**CARS, Cysteinyl-tRNA synthetase, Gallus gallus**

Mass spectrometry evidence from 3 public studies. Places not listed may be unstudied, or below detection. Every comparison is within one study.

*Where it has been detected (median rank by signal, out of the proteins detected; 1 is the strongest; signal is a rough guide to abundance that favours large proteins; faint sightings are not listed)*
- embryonic fibroblasts: no. 450 of 2300 (1 study)
- brain: no. 990 of 6300 (1 study)
- chondrogenic micromass culture: no. 1500 of 5900 (1 study)

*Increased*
- chondrogenic micromass cultures from chicken embryonic limb bud chondroprogenitor cells; day 15 vs day 1 of chondrogenic culture: 2.7-fold (n=3)
- chondrogenic micromass cultures from chicken embryonic limb bud chondroprogenitor cells; day 6 vs day 1 of chondrogenic culture: 2.2-fold (n=3)